== GLYMA_04G032600 (Glucose-6-phosphate isomerase) in Glycine max ==

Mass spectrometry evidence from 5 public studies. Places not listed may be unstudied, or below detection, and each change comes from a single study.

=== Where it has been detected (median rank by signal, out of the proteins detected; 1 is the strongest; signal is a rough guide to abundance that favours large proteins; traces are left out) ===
  radicle  no. 590 of 3100 (1 study)
  root  no. 790 of 5500 (1 study)
  miso (microbial community with Glycine max)  no. 500 of 1200 (1 study)
  leaf  no. 1000 of 4500 (2 studies, 890 to 1200)
  tofu  no. 610 of 1300 (1 study)